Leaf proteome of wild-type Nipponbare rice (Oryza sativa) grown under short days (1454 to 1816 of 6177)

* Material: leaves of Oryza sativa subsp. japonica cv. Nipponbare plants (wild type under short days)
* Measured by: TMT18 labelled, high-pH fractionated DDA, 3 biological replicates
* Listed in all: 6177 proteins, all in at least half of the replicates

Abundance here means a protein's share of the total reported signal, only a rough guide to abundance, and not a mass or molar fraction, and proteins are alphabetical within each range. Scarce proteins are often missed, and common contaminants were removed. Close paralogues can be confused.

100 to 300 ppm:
FPPS1 (Farnesyl diphosphate synthase); LOC_Os03g19680 (Enoyl-CoA hydratase/isomerase family protein, expressed); LOC_Os03g46340 (Os03g0666200 protein); Os01g0104400 (Os01g0104400 protein); Os01g0271400 (ATP-dependent Clp protease proteolytic subunit); Os01g0667600 (Os01g0667600 protein); Os01g0815800 (Os01g0815800 protein); Os01g0847700 (Os01g0847700 protein); Os02g0161200 (Zinc finger CCCH domain-containing protein 13); Os02g0469600 (Os02g0469600 protein); Os03g0293100 (Os03g0293100 protein); Os03g0311300 (Os03g0311300 protein); Os03g0823100 (Os03g0823100 protein); Os04g0538166 (Os04g0538166 protein); Os06g0326500 (Os06g0326500 protein); Os07g0112700 (Os07g0112700 protein); Os07g0570100 (Os07g0570100 protein); Os07g0571600 (Chalcone--flavanone isomerase); Os08g0366100 (Os08g0366100 protein); Os08g0375400 (Dirigent protein); Os08g0556900 (Os08g0556900 protein).
OSJNBa0084A10.16 (Alkaline/neutral invertase); P0509B06.2-1 (Os01g0178000 protein); SAPK7 (Serine/threonine-protein kinase SAPK7); TIC62 (Protein TIC 62, chloroplastic); tom1 (Os02g0697300 protein).

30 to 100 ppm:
ABCB25 (ABC transporter B family member 25); ACA5 (Calcium-transporting ATPase 5, plasma membrane-type); ADF4 (Actin-depolymerizing factor 4); ALS1 (Acetolactate synthase 1, chloroplastic); APX6 (Probable L-ascorbate peroxidase 6, chloroplastic/mitochondrial); APX7 (Probable L-ascorbate peroxidase 7, chloroplastic); B1046G12.39 (phosphoribosylaminoimidazole carboxylase); BIP131 (Proton pump-interactor BIP131); BSK3 (Probable serine/threonine-protein kinase BSK3); BSL1 (Serine/threonine-protein phosphatase BSL1 homolog); BSL2 (Serine/threonine-protein phosphatase BSL2 homolog); CBP31 (Serine carboxypeptidase-like); CIN2 (Beta-fructofuranosidase, insoluble isoenzyme 2); COI2 (Coronatine-insensitive protein homolog 2); COQ6 (Ubiquinone biosynthesis monooxygenase COQ6, mitochondrial); CPK1 (Calcium-dependent protein kinase 1); CPK8 (Calcium-dependent protein kinase 8); CPR1 (NADPH--cytochrome P450 reductase 1); DMAS1 (Deoxymugineic acid synthase 1); EFTS (Elongation factor Ts, mitochondrial); ERDJ3B (DnaJ protein ERDJ3B); FTSH6 (ATP-dependent zinc metalloprotease FTSH 6, chloroplastic); GBSSII (Starch synthase, chloroplastic/amyloplastic); GLN (riboflavin kinase).
GLN1-2 (Glutamine synthetase cytosolic isozyme 1-2); GRXS11 (Monothiol glutaredoxin-S11); GRXS12 (Monothiol glutaredoxin-S12, chloroplastic); GYRB (DNA gyrase subunit B, chloroplastic/mitochondrial); HCAR (7-hydroxymethyl chlorophyll a reductase, chloroplastic); IPP (Soluble inorganic pyrophosphatase); ISA3 (Isoamylase 3, chloroplastic); ISPE (4-diphosphocytidyl-2-C-methyl-D-erythritol kinase, chloroplastic); kr1 (Kelch repeat containing protein); LOC_Os03g03450 (Anthranilate phosphoribosyltransferase, chloroplast, putative, expressed); LOC_Os03g07910 (Hydrolase, carbon-nitrogen family protein, expressed); LOC_Os03g10120 (COP9 signalosome complex subunit 4, putative, expressed); LOC_Os03g12450 (Nup133 nucleoporin family protein, expressed); LOC_Os03g14690 (V-type proton ATPase subunit a); LOC_Os03g15900 (Os03g0265700 protein); LOC_Os03g17490 (Expressed protein); LOC_Os03g18454 (Gamma interferon inducible lysosomal thiol reductase family protein, expressed); LOC_Os03g19960 (RNA helicase); LOC_Os03g26630 (Os03g0383800 protein); LOC_Os03g29180 (Ubiquinone biosynthesis protein); LOC_Os03g39000 (Inositol-1-monophosphatase); LOC_Os03g40670 (glycerophosphodiester phosphodiesterase); LOC_Os03g48920 (Expressed protein); LOC_Os03g49520 (Os03g0701900 protein).
LOC_Os03g50520 (Dynamin-related protein 1C, putative, expressed); LOC_Os03g51950 (Expressed protein); LOC_Os03g52239 (Homeodomain protein JUBEL1, putative, expressed); LOC_Os03g55030 (Glucosyl transferase, putative, expressed); LOC_Os03g60550 (NEDD8-activating enzyme E1 regulatory subunit); LOC_Os03g60740 (Expressed protein); LOC_Os03g61890 (AIG1 family protein, expressed); LOC_Os03g62110 (Nicotinate phosphoribosyltransferase); LOC_Os03g62620 (Os03g0843300 protein); LOC_Os03g63390 (Chemocyanin, putative, expressed); LOC_Os10g20630 (Os10g0346600 protein); LOC_Os10g32710 (Os10g0464100 protein); LOC_Os10g36170 (Nonspecific lipid-transfer protein 2, putative, expressed); LOC_Os10g37330 (Aldo/keto reductase family protein, putative, expressed); LOC_Os10g39430 (Expressed protein); LOC_Os10g39440 (Hexose transporter, putative, expressed); LOC_Os10g40540 (3-hydroxyisobutyryl-CoA hydrolase); LOC_Os10g41470 (60S ribosomal protein L27); LOC_Os10g42420 (GTPase activating protein, putative, expressed); LOC_Os11g03730 (non-reducing end alpha-L-arabinofuranosidase); LOC_Os11g07670 (Dirigent protein); LOC_Os11g07922 (Os11g0181700 protein); LOC_Os11g13850 (Os11g0242400 protein); LOC_Os11g36050 (KE2 family protein, expressed).
LOC_Os11g38650 (Glycosyltransferase); LOC_Os11g38900 (Os11g0602200 protein); LOC_Os11g43600 (Os11g0657100 protein); LOC_Os11g45050 (NB-ARC domain containing protein, expressed); LOC_Os11g48040 (Mitochondrial carrier protein, expressed); LOC_Os12g03470 (non-reducing end alpha-L-arabinofuranosidase); LOC_Os12g07020 (5-formyltetrahydrofolate cyclo-ligase family protein, putative, expressed); LOC_Os12g08170 (Dihydrolipoamide acetyltransferase component of pyruvate dehydrogenase complex); LOC_Os12g08770 (Os12g0189400 protein); LOC_Os12g10560 (AP complex subunit sigma); LOC_Os12g10740 (Leucine Rich Repeat family protein, expressed); LOC_Os12g13390 (Aspartyl aminopeptidase, putative, expressed); LOC_Os12g29550 (Expressed protein); LOC_Os12g29760 (Os12g0482700 protein); LOC_Os12g30060 (KE2 family protein, expressed); LOC_Os12g35360 (Os12g0538900 protein); LOC_Os12g36180 (Expressed protein); LOC_Os12g37650 (Expressed protein); LOC_Os12g38170 (Os12g0569500 protein); LOC_Os12g39360 (Eukaryotic aspartyl protease family protein, expressed); LOC_Os12g40830 (pyridoxal kinase); LOC_Os12g44020 (Purple acid phosphatase); LPR2 (Multicopper oxidase LPR1 homolog 2); MCCA (Methylcrotonoyl-CoA carboxylase subunit alpha, mitochondrial).
MPK1 (Mitogen-activated protein kinase 1); MSRA2-1 (Peptide methionine sulfoxide reductase A2-1); nad7 (NAD(P)H dehydrogenase subunit H); NAP1;2 (Nucleosome assembly protein 1;2); NIT4 (Bifunctional nitrilase/nitrile hydratase NIT4); OGK1 (glycerol kinase); OJ1529_G03.21-1 (Os01g0819900 protein); Os01g0120500 (Os01g0120500 protein); Os01g0155600 (Os01g0155600 protein); Os01g0187400 (Os01g0187400 protein); Os01g0207200 (Os01g0207200 protein); Os01g0279200 (Os01g0279200 protein); Os01g0338600 (Os01g0338600 protein); Os01g0358300 (Os01g0358300 protein); Os01g0360600 (Dephospho-CoA kinase); Os01g0542000 (DNA-damage-repair/toleration protein-like); Os01g0589000 (30S ribosomal protein S1-like); Os01g0589800 (Os01g0589800 protein); Os01g0676200 (Os01g0676200 protein); Os01g0693800 (threonine synthase); Os01g0734600 (Glycosyltransferase); Os01g0739000 (Mitochondrial processing peptidase); Os01g0740650 (Os01g0740650 protein); Os01g0742300 (Os01g0742300 protein).
Os01g0771400 (ubiquitinyl hydrolase 1); Os01g0784800 (NAD(P)H dehydrogenase (quinone)); Os01g0807900 (Os01g0807900 protein); Os01g0830000 (ABC transporter subunit-like); Os01g0834700 (Zinc finger CCCH domain-containing protein 11); Os01g0894700 (Os01g0894700 protein); Os01g0895600 (Os01g0895600 protein); Os01g0904200 (Os01g0904200 protein); Os01g0916200 (AP-4 complex subunit epsilon); Os01g0953600 (Probable NADPH:quinone oxidoreductase 1); Os01g0967900 (Os01g0967900 protein); Os02g0105500 (Os02g0105500 protein); Os02g0106100 (Os02g0106100 protein); Os02g0109100 (Diphosphomevalonate decarboxylase); Os02g0127000 (ER membrane protein complex subunit 2); Os02g0157700 (Translation factor GUF1 homolog, chloroplastic); Os02g0173500 (choline-phosphate cytidylyltransferase); Os02g0284600 (60S ribosomal protein L27); Os02g0307000 (Os02g0307000 protein); Os02g0508000 (Os02g0508000 protein); Os02g0516800 (Os02g0516800 protein); Os02g0528200 (Os02g0528200 protein); Os02g0539600 (Os02g0539600 protein); Os02g0564400 (Os02g0564400 protein).
Os02g0578400 (Os02g0578400 protein); Os02g0600200 (Os02g0600200 protein); Os02g0602500 (Os02g0602500 protein); Os02g0610800 (Protein TAB2 homolog, chloroplastic); Os02g0612800 (Os02g0612800 protein); Os02g0612900 (Os02g0612900 protein); Os02g0626400 (Phenylalanine ammonia-lyase); Os02g0634500 (ATP-dependent Clp protease proteolytic subunit); Os02g0709200 (Imidazole acetol-phosphate transaminase); Os02g0731600 (Os02g0731600 protein); Os02g0761400 (Os02g0761400 protein); Os02g0774100 (Thioredoxin-like 3-1, chloroplastic); Os02g0780200 (Os02g0780200 protein); Os02g0804100 (40S ribosomal protein S30); Os02g0804500 (Os02g0804500 protein); Os02g0822300 (Os02g0822300 protein); Os03g0101600 (Os03g0101600 protein); Os03g0183600 (alanine transaminase); Os03g0219700 (DEAD-box ATP-dependent RNA helicase 47B); Os03g0294900 (E1 ubiquitin-activating enzyme); Os03g0405500 (Probable nucleoredoxin 1-1); Os03g0405900 (Probable nucleoredoxin 1-2); Os03g0406200 (Elongation factor 1-delta 2); Os03g0410700 (Os03g0410700 protein).
Os03g0721200 (Os03g0721200 protein); Os04g0105700 (Os04g0105700 protein); Os04g0127300 (Os04g0127300 protein); Os04g0129500 (Os04g0129500 protein); Os04g0164900 (Os04g0164900 protein); Os04g0175600 (Os04g0175600 protein); Os04g0337201 (Os04g0337201 protein); Os04g0372800 (Os04g0372800 protein); Os04g0376500 (Eukaryotic translation initiation factor 3 subunit H); Os04g0438300 (Os04g0438300 protein); Os04g0467700 (indole-3-glycerol-phosphate synthase); Os04g0469500 (Os04g0469500 protein); Os04g0527800 (Os04g0527800 protein); Os04g0545200 (Os04g0545200 protein); Os04g0558400 (Os04g0558400 protein); Os04g0614000 (2,4-dienoyl-CoA reductase [(3E)-enoyl-CoA-producing]); Os04g0618500 (Os04g0618500 protein); Os04g0620000 (Os04g0620000 protein); Os04g0685600 (Exocyst subunit Exo70 family protein); Os04g0687100 (inorganic diphosphatase); Os05g0103500 (Os05g0103500 protein); Os05g0129100 (Os05g0129100 protein); Os05g0162200 (Os05g0162200 protein); Os05g0163250 (Os05g0163250 protein).
Os05g0188500 (Os05g0188500 protein); Os05g0273800 (Os05g0273800 protein); Os05g0311000 (Coatomer subunit delta-2); Os05g0318700 (Os05g0318700 protein); Os05g0323800 (Os05g0323800 protein); Os05g0364600 (Os05g0364600 protein); Os05g0373700 (Nascent polypeptide associated complex alpha chain); Os05g0449600 (beta-glucosidase); Os05g0494000 (Os05g0494000 protein); Os05g0509200 (Os05g0509200 protein); Os05g0533600 (Starch synthase, chloroplastic/amyloplastic); Os05g0592500 (Os05g0592500 protein); Os05g0597100 (Os05g0597100 protein); Os06g0103400 (Os06g0103400 protein); Os06g0109000 (Os06g0109000 protein); Os06g0128300 (Os06g0128300 protein); Os06g0133900 (3-phosphoshikimate 1-carboxyvinyltransferase); Os06g0163200 (Os06g0163200 protein); Os06g0216800 (Os06g0216800 protein); Os06g0221200 (Annexin); Os06g0265000 (Asparagine synthetase [glutamine-hydrolyzing] 2); Os06g0306600 (Os06g0306600 protein); Os06g0320700 (Selenoprotein O); Os06g0360300 (Os06g0360300 protein).
Os06g0531900 (Os06g0531900 protein); Os06g0564500 (Os06g0564500 protein); Os06g0567900 (L-ascorbate oxidase); Os06g0573600 (Beta-galactosidase 9); Os06g0598900 (Os06g0598900 protein); Os06g0602600 (Os06g0602600 protein); Os06g0610800 (Os06g0610800 protein); Os06g0634300 (Os06g0634300 protein); Os06g0647400 (Os06g0647400 protein); Os06g0652400 (Probable GDP-L-fucose synthase 1); Os06g0665100 (Os06g0665100 protein); Os06g0667500 (Os06g0667500 protein); Os06g0690700 (Os06g0690700 protein); Os06g0704400 (Os06g0704400 protein); Os06g0714200 (Os06g0714200 protein); Os06g0728600 (Os06g0728600 protein); Os07g0111700 (Flavin-containing monooxygenase); Os07g0123700 (Os07g0123700 protein); Os07g0160400 (Os07g0160400 protein); Os07g0162500 (Os07g0162500 protein); Os07g0167000 (Eukaryotic translation initiation factor 3 subunit E); Os07g0198300 (Os07g0198300 protein); Os07g0222300 (Eukaryotic translation initiation factor 3 subunit E); Os07g0223100 (ADP-ribosylation factor).
Os07g0236800 (Os07g0236800 protein); Os07g0262200 (Prohibitin); Os07g0464200 (Os07g0464200 protein); Os07g0477500 (Os07g0477500 protein); Os07g0539900 (Os07g0539900 protein); Os07g0586200 (Os07g0586200 protein); Os07g0608100 (Os07g0608100 protein); Os07g0620300 (Os07g0620300 protein); Os07g0621300 (Os07g0621300 protein); Os07g0626800 (Os07g0626800 protein); Os07g0628900 (Os07g0628900 protein); Os07g0630800 (malate dehydrogenase); Os07g0663800 (Os07g0663800 protein); Os08g0110500 (RING-type E3 ubiquitin transferase); Os08g0117100 (Os08g0117100 protein); Os08g0139200 (NAD(P)H dehydrogenase (quinone)); Os08g0176100 (Phosphopantothenate--cysteine ligase 2); Os08g0206900 (Os08g0206900 protein); Os08g0225000 (3-hydroxyacyl-[acyl-carrier-protein] dehydratase); Os08g0266300 (Os08g0266300 protein); Os08g0282400 (Os08g0282400 protein); Os08g0318500 (Exocyst complex component Sec8); Os08g0320100 (Os08g0320100 protein); Os08g0321000 (Os08g0321000 protein).
Os08g0323000 (Signal recognition particle subunit SRP68); Os08g0439100 (Os08g0439100 protein); Os08g0447000 (D-3-phosphoglycerate dehydrogenase); Os08g0470700 (Carbonic anhydrase); Os08g0482100 (Os08g0482100 protein); Os08g0512500 (Os08g0512500 protein); Os08g0517300 (Os08g0517300 protein); Os08g0530000 (Uridine kinase); Os08g0547900 (Os08g0547900 protein); Os08g0557100 (Os08g0557100 protein); Os09g0135400 (Os09g0135400 protein); Os09g0379900 (endo-1,3(4)-beta-glucanase); Os09g0401200 (TPR repeat-containing thioredoxin TDX); Os09g0407950 (Os09g0407950 protein); Os09g0460400 (Os09g0460400 protein); Os09g0460500 (Os09g0460500 protein); Os09g0460700 (Os09g0460700 protein); Os09g0467100 (phosphoribosylaminoimidazolesuccinocarboxamide synthase); Os09g0482200 (Os09g0482200 protein); Os09g0491820 (Os09g0491820 protein); Os09g0505800 (Uridine kinase); Os09g0533300 (Os09g0533300 protein); Os09g0571400 (Peptidyl-prolyl cis-trans isomerase); Os10g0113000 (Probable NAD(P)H-dependent oxidoreductase 1).
Os10g0113100 (Probable NAD(P)H-dependent oxidoreductase 2); Os10g0436800 (NAD(P)H dehydrogenase (quinone)); Os10g0489200 (DNA ligase); Os11g0153600 (Os11g0153600 protein); Os11g0210600 (Os11g0210600 protein); Os11g0216300 (Os11g0216300 protein); Os11g0226933 (Os11g0226933 protein); Os11g0484000 (Probable bifunctional methylthioribulose-1-phosphate dehydratase/enolase-phosphatase E1); Os11g0573000 (Os11g0573000 protein); Os11g0646300 (Os11g0646300 protein); Os12g0174700 (Dirigent protein); Os12g0234800 (Urease); Os12g0430000 (Os12g0430000 protein); Os12g0568800 (Os12g0568800 protein); Os12g0576600 (Purple acid phosphatase); Os12g0616900 (Pyruvate dehydrogenase E1 component subunit beta-3, chloroplastic); Os12g0628500 (Methionine aminopeptidase 2); OSJNBa0031O09.02 (OSJNBa0031O09.02); P0028E10.16 (Kinase interacting protein 1-like); P0028E10.18 (Os01g0168300 protein); P0560C03.1 (threonine synthase); P0618H09.1 (Os07g0674200 protein); PAE1 (Proteasome subunit alpha type-5); PAP3 (Probable plastid-lipid-associated protein 3, chloroplastic).
PBD1 (Proteasome subunit beta type-2); petB (Cytochrome b6); PEX11-4 (Peroxisomal membrane protein 11-4); PIP1-2 (Probable aquaporin PIP1-2); psaC (Photosystem I iron-sulfur center); PSAH (Photosystem I reaction center subunit VI, chloroplastic); psbE (Cytochrome b559 subunit alpha); PSBS2 (Photosystem II 22 kDa protein 2, chloroplastic); RBOHB (Respiratory burst oxidase homolog protein B); RIBA1 (Probable bifunctional riboflavin biosynthesis protein RIBA 1, chloroplastic); rps14 (Small ribosomal subunit protein uS14c); rps15-A (Small ribosomal subunit protein uS15c); RPS17 (Small ribosomal subunit protein uS17c); RSZ21A (Serine/arginine-rich splicing factor RSZ21A); SAPK2 (Serine/threonine-protein kinase SAPK2); SAPK6 (Serine/threonine-protein kinase SAPK6); SCAMP2 (Secretory carrier-associated membrane protein 2); SDH2-1 (Succinate dehydrogenase [ubiquinone] iron-sulfur subunit 1, mitochondrial); SKIPA (SNW/SKI-interacting protein A); srp54-1 (Signal recognition particle 54 kDa protein); SS1 (Soluble starch synthase 1, chloroplastic/amyloplastic); TPT (Triose phosphate/phosphate translocator TPT, chloroplastic); UGT88C3 (Malvidin galactosylase UGT88C3); UMPS1 (Uridine 5'-monophosphate synthase).
VTE4 (Probable tocopherol O-methyltransferase, chloroplastic).